# Oryza sativa Os01g0128400 (Os01g0128400 protein)

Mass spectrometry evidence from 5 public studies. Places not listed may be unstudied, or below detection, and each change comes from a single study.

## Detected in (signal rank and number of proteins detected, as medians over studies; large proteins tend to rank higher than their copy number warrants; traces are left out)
leaf: #1100 of 7500 (3 studies, 630 to 1400)
shoot: #1200 of 4300 (1 study)
shoot (Oryza sativa with Rhizoctonia solani): #1300 of 4300 (1 study)
seedling: #2000 of 4200 (1 study)

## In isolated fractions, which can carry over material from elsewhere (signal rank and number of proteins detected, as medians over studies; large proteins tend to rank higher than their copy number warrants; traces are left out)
shoot, extracellular vesicles (Oryza sativa with Rhizoctonia solani): #710 of 3300 (1 study)
shoot, extracellular vesicles: #1000 of 3900 (1 study)

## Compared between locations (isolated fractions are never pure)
seed vs leaf — Oryza sativa — 5.3× higher (n=3)